**UBR3 E3 ubiquitin-protein ligase UBR3 in Homo sapiens**

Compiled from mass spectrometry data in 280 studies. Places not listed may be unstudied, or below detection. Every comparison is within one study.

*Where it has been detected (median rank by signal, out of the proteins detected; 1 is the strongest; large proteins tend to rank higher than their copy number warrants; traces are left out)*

dermal interstitial fluid; rank 600 of 900 (1 study)
iPSC-derived midbrain progenitor cells; rank 1700 of 6700 (1 study)
left ventricle myocardium; rank 1100 of 2700 (1 study)
2-cell embryo; rank 1900 of 6100 (1 study)
1321N1 cells; rank 2600 of 11000 (1 study)
germinal vesicle oocytes; rank 1900 of 6000 (1 study)
heart; rank 1700 of 4200 (1 study)
iPSC-derived neuronal cells; rank 2300 of 7600 (1 study)
heart left ventricle; rank 2200 of 6800 (2 studies, 2000 to 2500)
prefrontal cortex; rank 2500 of 8500 (1 study)
myotubes; rank 1900 of 4800 (1 study)
MRC-5 cells (Homo sapiens with Simian adenovirus Y25 with Severe acute respiratory syndrome coronavirus 2); rank 2100 of 5900 (1 study)
CA1 region of hippocampus; rank 2000 of 5300 (1 study)
NCI-H929 cells; rank 2600 of 8500 (1 study)
skeletal muscle fibers; rank 1500 of 2800 (2 studies, 1400 to 1600)
MRC-5 cells; rank 2200 of 5900 (1 study)
JJN-3 cells; rank 2700 of 8400 (1 study)
A549 cells (Homo sapiens with Simian adenovirus Y25 with Severe acute respiratory syndrome coronavirus 2); rank 2400 of 6400 (1 study)
iPSC-derived neural cells; rank 2700 of 8300 (1 study)
skin fibroblasts; rank 2500 of 6800 (2 studies, 1600 to 3400)
kidney tubular epithelial cells; rank 2900 of 9200 (1 study)
entorhinal cortex; rank 2200 of 4800 (1 study)
MM.1S cells; rank 3000 of 8300 (1 study)
cultured breast cell line; rank 2800 of 6900 (1 study)
urothelial cells; rank 2900 of 7500 (1 study)
OV81.2 cells; rank 2900 of 7200 (1 study)
NALM-6 cells; rank 3100 of 8100 (1 study)
Flp-In T-REx 293 cells; rank 3100 of 8300 (1 study)
hTERT RPE-1 cells; rank 3100 of 7800 (2 studies, 2300 to 3900)
renal proximal tubular epithelial cells (Homo sapiens with BK polyomavirus); rank 3000 of 7500 (1 study)
MCF7 and T47D cells; rank 3000 of 7400 (1 study)
D283 Med cells; rank 3400 of 9600 (1 study)
HFFF2 cells; rank 2900 of 6700 (1 study)
urothelial cells (Homo sapiens with BK polyomavirus); rank 3100 of 7500 (1 study)
temporal cortex; rank 2600 of 5300 (1 study)
NCI-H1568 cells; rank 3000 of 7200 (1 study)
renal proximal tubular epithelial cells; rank 3100 of 7500 (1 study)
left ventricle; rank 2700 of 5600 (4 studies, 2500 to 3200)
skeletal muscle; rank 2400 of 4400 (4 studies, 1700 to 3300)
A-498 cells; rank 3100 of 7400 (1 study)
KBM-7 cells; rank 3200 of 7500 (1 study)
mesangial cells; rank 3000 of 6800 (1 study)
right atrium; rank 2700 of 5200 (2 studies, 1900 to 3400)
hippocampus; rank 2600 of 5000 (2 studies, 1900 to 3300)
fibroblasts (Homo sapiens with Human betaherpesvirus 5); rank 3100 of 6900 (1 study)
K562 cells; rank 3100 of 7100 (15 studies, middle half 2600 to 3900)
SW1463 cells; rank 3500 of 8600 (1 study)
cardiac organoids; rank 3100 of 6600 (1 study)
OCI-Ly1 cells; rank 3400 of 7900 (1 study)
THP-1 macrophages; rank 3200 of 7100 (1 study)
cortical organoids; rank 3000 of 6100 (1 study)
Huh7 cells; rank 4000 of 10000 (2 studies, 3400 to 4600)
LS180 cells; rank 4100 of 11000 (1 study)
HFFF2 cells (Homo sapiens with Human betaherpesvirus 5); rank 3200 of 6800 (1 study)
MIA PaCa-2 cells; rank 3200 of 6500 (4 studies, 2500 to 3600)
SK-MEL-28 cells; rank 4100 of 11000 (1 study)
THP-1 macrophages (Homo sapiens with Vaccinia virus); rank 3400 of 7200 (1 study)
embryonic stem cells; rank 3800 of 9300 (2 studies, 3800 to 3900)
22Rv1 cells; rank 3400 of 7300 (1 study)
HFFF-TERT fibroblasts (Homo sapiens with Human betaherpesvirus 5); rank 3300 of 7000 (2 studies, 3200 to 3500)
MCF7 cells; rank 3400 of 6900 (8 studies, middle half 2700 to 4600)
SNU-C5 cells (Homo sapiens with Escherichia coli); rank 3900 of 9100 (1 study)
glioblastoma cells; rank 3800 of 8700 (2 studies, 3600 to 4000)
Jurkat cells; rank 3600 of 7700 (3 studies, 2100 to 6400)
foreskin fibroblasts; rank 3900 of 9000 (1 study)
fibroblasts (Homo sapiens with human cytomegalovirus); rank 3300 of 6600 (1 study)
thyroid gland; rank 2600 of 4000 (1 study)
MDA-MB-231 cells; rank 4000 of 9300 (5 studies, 3600 to 6100)
fibroblasts (Homo sapiens with Murine respirovirus); rank 3600 of 7300 (1 study)
MEL202 R625G-DEG cells; rank 3700 of 7900 (1 study)
melanoma cells; rank 3600 of 7400 (1 study)
myocardium; rank 3300 of 6000 (1 study)
Ishikawa cells; rank 3500 of 6800 (1 study)
SaOS-2 cells; rank 3600 of 7000 (1 study)
liver; rank 3300 of 5800 (4 studies, 1100 to 4100)
HCT116 cells; rank 3800 of 7800 (9 studies, middle half 3200 to 4600)
SNU-C5 cells; rank 3800 of 8000 (1 study)
THP-1 cells; rank 3300 of 5700 (2 studies, 2600 to 4000)
colorectal cancer organoids; rank 3500 of 6400 (1 study)
cerebral cortex; rank 3300 of 5600 (3 studies, 2500 to 4400)
left atrium; rank 3200 of 5300 (1 study)
fibroblasts; rank 3700 of 7000 (2 studies, 3600 to 3800)
dermal fibroblasts; rank 3800 of 7500 (2 studies, 3600 to 4100)
induced neurons; rank 3900 of 7600 (3 studies, 3800 to 4600)
synovial membrane; rank 3700 of 7000 (1 study)
pancreas; rank 3500 of 6200 (1 study)
choroid plexus organoids; rank 3500 of 6300 (1 study)
A375 cells; rank 4200 of 9000 (1 study)
perirhinal cortex; rank 3100 of 4900 (1 study)
interventricular septum; rank 3300 of 5400 (1 study)
placenta barrier model; rank 3800 of 7000 (1 study)
sperm; rank 3800 of 6800 (2 studies, 2100 to 5400)
organotypic epidermis; rank 3700 of 6700 (1 study)
HMC3 cells; rank 4100 of 8200 (1 study)
NB1 cells; rank 4200 of 8300 (2 studies, 2200 to 6200)
SH-SY5Y cells; rank 4500 of 9400 (4 studies, 3400 to 6300)
cultured adipocytes; rank 3600 of 6000 (1 study)
pancreatic islets; rank 3900 of 6900 (1 study)
cerebral organoids; rank 4100 of 7500 (3 studies, 1900 to 5100)
OV231 cells; rank 4000 of 7200 (1 study)
Hs 578T cells; rank 3500 of 5500 (1 study)
HepG2 cells; rank 4200 of 8000 (8 studies, middle half 3500 to 5000)
valve interstitial cells; rank 4100 of 7600 (1 study)
Burkitt lymphoma tumor; rank 3300 of 4900 (1 study)
ARPE-19 cells; rank 4300 of 8300 (1 study)
TT cells; rank 4300 of 8100 (1 study)
GP2d cells; rank 3900 of 6700 (1 study)
pancreatic cancer cells; rank 4000 of 7000 (2 studies, 3800 to 4200)
retinal pigment epithelium; rank 4000 of 7100 (1 study)
cultured cancer cells; rank 4400 of 8300 (1 study)
SUM159PT cells; rank 4000 of 6800 (2 studies, 3600 to 4400)
MDA-MB-468 cells; rank 5100 of 11000 (1 study)
embryoid bodies; rank 4800 of 9500 (1 study)
iPSC-derived cardiac cells; rank 4000 of 6800 (1 study)
KM12L4a cells; rank 3700 of 5600 (1 study)
TEX cells; rank 4000 of 6800 (1 study)
iPSC-derived neurons; rank 4200 of 7500 (4 studies, 3700 to 4500)
iPSC-derived cortical neurons; rank 3600 of 5500 (2 studies, 3100 to 4100)
SW620 cells; rank 4200 of 7200 (1 study)
medulloblastoma; rank 4500 of 8200 (1 study)
SW1990 cells; rank 4100 of 7000 (1 study)
lymphoma cell lines; rank 4700 of 9100 (1 study)
iPSC-derived cardiomyocytes; rank 4000 of 6500 (3 studies, 3100 to 6200)
HFFF-TERT fibroblasts (Homo sapiens with human cytomegalovirus); rank 3800 of 5800 (1 study)
medulloblastoma tumor; rank 4500 of 8300 (1 study)
BT-474 cells; rank 3900 of 6100 (3 studies, 3400 to 5400)
cholangiocytes; rank 4300 of 7500 (1 study)
substantia nigra; rank 3600 of 5200 (1 study)
PC-3 cells; rank 4600 of 8300 (2 studies, 4000 to 5200)
kidney tubulointerstitium; rank 4200 of 6800 (1 study)
MD55A3 cells; rank 4400 of 7700 (1 study)
SET-2 cells; rank 3900 of 5900 (1 study)
HCCLM3 cells; rank 3900 of 5800 (1 study)
A673 cells; rank 4100 of 6300 (1 study)
LS1034 cells; rank 4500 of 7900 (1 study)
TIG-3 cells; rank 4200 of 6700 (1 study)
glioma stem cells; rank 4700 of 8500 (2 studies, 4600 to 4900)
bone marrow mesenchymal stromal cells; rank 3900 of 5800 (1 study)
HT-1080 cells; rank 4700 of 8500 (2 studies)
brain; rank 4100 of 6300 (1 study)
iPSC-derived retinal pigment epithelium; rank 4500 of 7600 (1 study)
colon organoids; rank 4500 of 7500 (1 study)
transplanted colon organoids; rank 4300 of 6700 (1 study)
dermal microvascular endothelial cells; rank 4200 of 6500 (1 study)
cervical squamous cell carcinoma cells; rank 4200 of 6300 (1 study)
exocrine pancreas; rank 4300 of 6700 (1 study)
ovarian tumor; rank 4800 of 8100 (2 studies, 3900 to 5600)
HaCaT cells (Homo sapiens with Human alphaherpesvirus 1); rank 4000 of 5800 (1 study)
synovial fibroblasts; rank 4100 of 6000 (1 study)
LPS141 cells; rank 4300 of 6600 (1 study)
kidney cortex; rank 4200 of 6200 (1 study)
prostate cancer organoids; rank 4500 of 7100 (1 study)
VL-17A cells; rank 4200 of 6100 (1 study)
cancer cell lines; rank 4500 of 6900 (2 studies, 4400 to 4500)
RKO cells; rank 4500 of 7000 (1 study)
LNCaP cells; rank 4700 of 7600 (2 studies, 4100 to 5200)
HEK293 cells; rank 5100 of 8900 (6 studies, 2900 to 6400)
HAP1 cells; rank 5000 of 8600 (3 studies, 4100 to 6000)
SW480 cells; rank 4500 of 6800 (2 studies, 3100 to 5900)
induced pluripotent stem cells; rank 4900 of 8000 (5 studies, 3300 to 5900)
pancreatic tumor; rank 5000 of 8200 (2 studies, 4200 to 5800)
cancer-associated fibroblasts; rank 4500 of 6700 (2 studies, 4100 to 4900)
H460 cells; rank 4500 of 6500 (1 study)
PANC-1 cells; rank 4700 of 7200 (4 studies, 3700 to 5400)
U2OS cells; rank 4900 of 7600 (7 studies, 3000 to 6100)
WM239A cells; rank 4700 of 7200 (1 study)
A549 cells; rank 4900 of 7700 (8 studies, middle half 3400 to 5200)
DAOY cells; rank 4700 of 7000 (1 study)
Ewing sarcoma cells; rank 4800 of 7300 (1 study)
VCaP cells; rank 4800 of 7100 (1 study)
Huh7 cells (Homo sapiens with MERS coronavirus); rank 4700 of 6900 (1 study)
iPSC-derived dopaminergic neurons; rank 5400 of 8800 (1 study)
trophectoderm-like cells; rank 5400 of 8600 (1 study)
HaCaT cells; rank 5500 of 9000 (2 studies, 4700 to 6300)
lung; rank 5800 of 9800 (2 studies, 5400 to 6100)
SK-MEL-147 cells; rank 5300 of 8000 (1 study)
OVCAR-3 cells; rank 5500 of 8700 (2 studies, 4300 to 6800)
SU.86.86 cells; rank 5400 of 7900 (1 study)
DLD-1 cells; rank 5800 of 9300 (2 studies, 5300 to 6300)
NCI-H2030 cells; rank 5400 of 7900 (1 study)
HEK293 Flp-In cells; rank 5600 of 8400 (1 study)
HEK293T cells; rank 5500 of 8100 (3 studies, 2500 to 6900)
RC-K8 cells; rank 5400 of 7800 (1 study)
MCF10A cells; rank 5600 of 8400 (2 studies, 4900 to 6300)
prostate cancer cells; rank 6100 of 9600 (1 study)
OPM-2 cells; rank 5600 of 8100 (1 study)
lentoid bodies; rank 5900 of 8700 (1 study)
Merkel cell carcinoma xenograft tumor (Homo sapiens with Mus musculus); rank 6700 of 11000 (1 study)
HT-29 cells; rank 6200 of 9100 (3 studies, 4700 to 6300)
iPSC-derived macrophages; rank 6400 of 9100 (1 study)

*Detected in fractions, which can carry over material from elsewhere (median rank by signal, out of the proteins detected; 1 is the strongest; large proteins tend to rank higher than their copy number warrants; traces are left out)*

angular gyrus, sarkosyl-insoluble fraction; rank 1700 of 7500 (1 study)

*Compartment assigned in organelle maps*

cytosol (UniProt gives membrane); U2OS cells, NCI-H1568 cells, HEK293 cells, SGBS adipocytes, SGBS preadipocytes
cytosol, including cytoskeleton (UniProt gives membrane); HCC827 cells, NCI-H322 cells

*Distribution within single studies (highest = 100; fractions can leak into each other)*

SK-BR-3 cells 100, MCF7 cells 84, LCC2 cells 81, HCC1937 cells 76, down to BT-549 cells 41
HCC1419 cells 100, SUM149PT cells 80, MDA-MB-157 cells 80, MCF7 cells 80, down to BT-20 cells 50
TT cells 100, SU.86.86 cells 39, KYSE-270 cells 18, COR-L24 cells 9
K562 cells 100, HepG2 cells 21, LNCaP cells 20, U2OS cells 17, down to A549 cells 4

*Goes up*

22Rv1 prostate cancer cells vs benign RWPE-1 cells, both in MEM [human 22Rv1 prostate cancer cells vs human RWPE-1 benign prostate epithelial cells]: quantified only in 22Rv1 (n=3)
cortical organoids (IDMA medium) vs undifferentiated iPSCs [10-week cortical organoids differentiated from human induced pluripotent stem cells vs human induced pluripotent stem cells (UCLiOO017-A-1 line)]: 3.1-fold (n=3)
cortical organoids (BrainPhys medium) vs undifferentiated iPSCs [10-week cortical organoids differentiated from human induced pluripotent stem cells vs human induced pluripotent stem cells (UCLiOO017-A-1 line)]: 2.5-fold (n=3)
14 days of differentiation (PBS) vs undifferentiated [human neural stem cells differentiated in culture for 14 days vs human neural stem cells in culture]: 1.7-fold (n=3)
rosiglitazone vs solvent control [adipocytes differentiated in culture from stromal vascular fraction cells of human subcutaneous adipose tissue]: 2.4-fold (n=7)
MG132 vs DMSO in complete medium [human HEK293T cells]: 2.6-fold (n=4)
day 1 vs day 0 of neuronal differentiation [H9 human embryonic stem cells differentiating into induced neurons by NGN2 induction]: 1.6-fold (n=2)
day 2 vs day 0 of neuronal differentiation [H9 human embryonic stem cells differentiating into induced neurons by NGN2 induction]: 1.9-fold (n=2)
day 4 vs day 0 of neuronal differentiation [H9 human embryonic stem cells differentiating into induced neurons by NGN2 induction]: 1.6-fold (n=2)
day 6 vs day 0 of neuronal differentiation [H9 human embryonic stem cells differentiating into induced neurons by NGN2 induction]: 1.5-fold (n=2); this study has 2 more such comparisons
day 7 of neuronal induction vs undifferentiated iPSCs [human iPSC-derived cells carrying doxycycline-inducible NGN2, cultured feeder-free]: 2.6-fold (n=3)
day 14 of neuronal induction vs undifferentiated iPSCs [human iPSC-derived cells carrying doxycycline-inducible NGN2, cultured feeder-free]: 2.2-fold (n=3)
day 60 vs day 5 of maturation, wild type [human iPSC-derived cardiomyocytes]: 10-fold (n=3)
day 60 vs day 5 of maturation, cTnC D65A mutant [human iPSC-derived cardiomyocytes]: 10-fold (n=3)
differentiation day 3 (72 h) vs proliferating myoblasts (day -1) [immortalized human KM155C25 skeletal muscle satellite cells]: 1.3-fold (n=3)
differentiation day 4 (96 h) vs proliferating myoblasts (day -1) [immortalized human KM155C25 skeletal muscle satellite cells]: 1.4-fold (n=3)
LNCaP prostate cancer cells vs benign RWPE-1 cells, both in MEM [human LNCaP prostate cancer cells vs human RWPE-1 benign prostate epithelial cells]: quantified only in LNCaP (n=3)
day 15 of differentiation vs day 0, wild type [human LUHMES cells differentiated towards neurons in culture]: 1.6-fold (n=3)
3 nM carfilzomib (16 h) vs DMSO [human OPM2 multiple myeloma cells]: 1.6-fold (n=3)
PC3 prostate cancer cells vs benign RWPE-1 cells, both in MEM [human PC3 prostate cancer cells vs human RWPE-1 benign prostate epithelial cells]: quantified only in PC3 (n=3)
differentiated vs undifferentiated, wild type [human SH-SY5Y neuroblastoma cells]: 1.7-fold (n=3)
TBXT-inhibiting DARPin D4 vs control DARPin E3_5, both with non-targeting sgRNA [human UM-Chor1 chordoma cells expressing Cas9]: 2.1-fold (n=3)

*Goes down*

gefitinib (48 h) vs untreated, both with BCL6 siRNA [human A431 epidermoid carcinoma cells]: 1.3-fold (n=3)
covalent PIN1 inhibitor CL41 vs DMSO [cultured human cells]: 1.4-fold (n=2)
covalent PIN1 inhibitor CL71 vs DMSO [cultured human cells]: 1.4-fold (n=2)
cycloheximide (100 µg/ml, 24 h) vs DMSO [human HEK293 cells]: 1.5-fold (n=3)
CC-885 (1 µM, 24 h) vs DMSO [human HEK293 cells]: 1.3-fold (n=3)
hypoxia (1% O2, 1 week) vs normoxia (21% O2) [human HEK293 wild-type cells]: 3.1-fold (n=3)
DMAC1 knockout vs wild type [human HEK293T cells]: 2.2-fold (n=3)
Torin2 (24 h) vs DMSO [human HMC3 microglial cells]: 2-fold (n=3)
10 mM FAC with copper vs untreated [human Huh7 hepatoma cells]: 1.6-fold (n=4)
DMAG-17 (3 days) vs untreated [proliferative early-passage human IMR90 lung fibroblasts]: 3.2-fold (n=3)
iPSC 201B7 vs parental dermal fibroblasts [human induced pluripotent stem cells 201B7 vs human dermal fibroblasts HDF1388 in culture]: 2.1-fold (n=3)
day 4 of differentiation vs day 0 iPSCs [human Ff-I01 iPSCs differentiated into hepatocyte-like cells in 2D culture]: 2.1-fold (n=2)
day 7 of differentiation vs day 0 iPSCs [human Ff-I01 iPSCs differentiated into hepatocyte-like cells in 2D culture]: 2.3-fold (n=3)
day 9 of differentiation vs day 0 iPSCs [human Ff-I01 iPSCs differentiated into hepatocyte-like cells in 2D culture]: 1.6-fold (n=3)
day 11 of differentiation vs day 0 iPSCs [human Ff-I01 iPSCs differentiated into hepatocyte-like cells in 2D culture]: 1.7-fold (n=3)
day 13 of differentiation vs day 0 iPSCs [human Ff-I01 iPSCs differentiated into hepatocyte-like cells in 2D culture]: 1.5-fold (n=3)
PMA vs untreated, in SNORD91A-inactivated cells [human K562 cells with SNORD91A gene inactivated]: 1.7-fold (n=4)
imatinib-resistant ImR vs parental K562, both drug-free [human K562 chronic myeloid leukemia cells and their imatinib-resistant derivative ImR]: 1.4-fold (n=4)
aortic valve stenosis vs mitral valve regurgitation [left ventricular myocardial tissue of human adults]: 1.6-fold (n=17)
tamoxifen-resistant (TAMR) vs parental, both serum-starved and unstimulated [human MCF7 breast cancer cells]: 1.6-fold (n=3)
5 uM brequinar (24 h) vs DMSO [human PaTu-8988T pancreatic cancer cells]: 1.6-fold (n=3)
compound T (48 h) vs DMSO [human PC3 cells]: 2.1-fold (n=3)
CTCF degradation by IAA (24 h) vs untreated [human SEM B-cell acute lymphoblastic leukemia cells carrying an auxin-inducible degron on CTCF]: 1.7-fold (n=3)
CTCF degradation by IAA (48 h) vs untreated [human SEM B-cell acute lymphoblastic leukemia cells carrying an auxin-inducible degron on CTCF]: 1.6-fold (n=3)
10 µM TBBPA vs DMSO (8 days) [in vitro differentiated human SGBS adipocytes]: 1.9-fold (n=4)
10-fold excess cysteine vs complete medium (24 h) [human SKBR3 cells]: 2.6-fold (n=3)
MPP8 knockout vs non-targeting control [human SK-N-BE2 neuroblastoma cells expressing Cas9]: 1.7-fold (n=3)
EL133 vs DMSO [human U2OS cells]: 2.2-fold (n=4)
EL133 vs Bardoxolone [human U2OS cells]: 1.8-fold (n=4)

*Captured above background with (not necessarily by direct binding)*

RAF1 catalytic domain-TurboID vs GFP-TurboID, both serum starved for 20 h [streptavidin pull-downs of biotinylated proteins from human cells with doxycycline-inducible TurboID fusions]: 7-fold (n=3)
ubiquitin bait vs empty beads [affinity enrichments from human HEK293 cell extracts]: quantified only in Ub (n=3)
ubiquitin pull-down vs empty beads [Strep-Tactin pull-downs from human HEK293T cell lysate]: quantified only in ubiquitin (n=3)
Strep-tagged ubiquitin pull-down vs empty beads [Strep-Tactin pull-downs from human HEK293T whole cell extract]: quantified only in Ub wild type (n=3)
ubiquitin bait vs empty beads [affinity enrichments from human SH-SY5Y cell extracts]: 18-fold (n=3)
non-hydrolyzable pS65-ubiquitin bait vs empty beads [affinity enrichments from human SH-SY5Y cell extracts]: 7-fold (n=3)

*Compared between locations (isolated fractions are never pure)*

nucleus vs cytosol, resting cells [Homo sapiens CD4+ T cells]: 2.8-fold lower (n=3)
membrane/organelle fraction vs cytosol, resting cells [Homo sapiens CD4+ T cells]: 1.9-fold lower (n=3)

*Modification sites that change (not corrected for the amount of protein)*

S1053 phosphorylation (Q6ZT12): 10% serum (10 min) vs untreated [human DLD-1 cells]: 15-fold lower (n=4)
S1054 phosphorylation (Q6ZT12): 10% serum (10 min) vs untreated [human cardiac myocytes (HCM) in culture]: 7.3-fold lower (n=4)
S1144 phosphorylation (Q6ZT12): overnight delay vs direct processing, both snap-frozen [mononuclear cells from acute myeloid leukemia patient blood, snap-frozen]: 7.6-fold higher (n=2)
S1199 phosphorylation (Q6ZT12): 10% serum (10 min) vs untreated [human cardiac myocytes (HCM) in culture]: 3.6-fold higher (n=4)
S1199 phosphorylation (Q6ZT12): 10% serum (10 min) vs untreated [human ML-1 cells]: 17-fold higher (n=4)
S371 phosphorylation (Q6ZT12): 10% serum (10 min) vs untreated [human cardiac myocytes (HCM) in culture]: 44-fold higher (n=4)